== Flagellar hook-associated protein 2 (fliD) in Escherichia coli ==

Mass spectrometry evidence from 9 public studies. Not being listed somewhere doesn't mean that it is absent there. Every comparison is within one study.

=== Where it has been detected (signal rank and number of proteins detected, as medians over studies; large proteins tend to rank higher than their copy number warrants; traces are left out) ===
* biofilm: #1100 of 2100 (2 studies, 910 to 1200)

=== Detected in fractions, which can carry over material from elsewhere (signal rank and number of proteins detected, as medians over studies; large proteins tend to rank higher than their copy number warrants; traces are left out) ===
* colony biofilm, outer membrane and extracellular matrix: #62 of 610 (1 study)
* cultured cells, extracellular vesicles: #94 of 660 (2 studies, 16 to 170)

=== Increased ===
* hfq deletion vs wild type — Escherichia coli K-12 MG1655 cells grown in Gutnick minimal medium and nitrogen-starved for 24 h — 1.9× (n=3)
* nitroxoline-resistant mutant M7 vs wild type — Escherichia coli ATCC 25922 grown to early stationary phase in Mueller-Hinton broth — 9× (n=4)

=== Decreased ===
* TMN-selected variant TMN_2 vs parental strain, both water controls — biofilms of Escherichia coli variant TMN_2 derived from strain Ec1655 vs biofilms of Escherichia coli strain Ec1655 — 3.1× (n=4)
* nitroxoline-resistant mutant M1 vs wild type — Escherichia coli ATCC 25922 grown to early stationary phase in Mueller-Hinton broth — quantified only in wild type (n=4)
* tolC ybjP double deletion vs wild type, stationary phase — Escherichia coli BW25113 cells grown in Mueller Hinton broth, stationary phase — quantified only in WT stationary (n=3)
* Resc4 expression vs natural metC expression — soluble fraction of E. coli delta metC cells grown in minimal medium to stationary phase — quantified only in metC soluble (n=3)

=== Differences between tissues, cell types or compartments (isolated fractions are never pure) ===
* outer membrane vesicles vs parent whole bacteria — Escherichia coli cultured cells — 280× higher (n=3)